# ARMC1, Armadillo repeat-containing protein 1 in Macaca fascicularis

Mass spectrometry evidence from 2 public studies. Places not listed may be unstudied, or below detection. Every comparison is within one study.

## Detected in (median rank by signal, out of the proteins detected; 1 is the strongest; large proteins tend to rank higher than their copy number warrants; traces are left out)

cerebral cortex [#2000 of 5300 (1 study)]
spinal cord [#2200 of 5200 (1 study)]

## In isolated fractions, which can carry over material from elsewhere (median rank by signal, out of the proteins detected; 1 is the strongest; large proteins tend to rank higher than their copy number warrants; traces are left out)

cerebral cortex, synaptosomes [#1100 of 7900 (1 study)]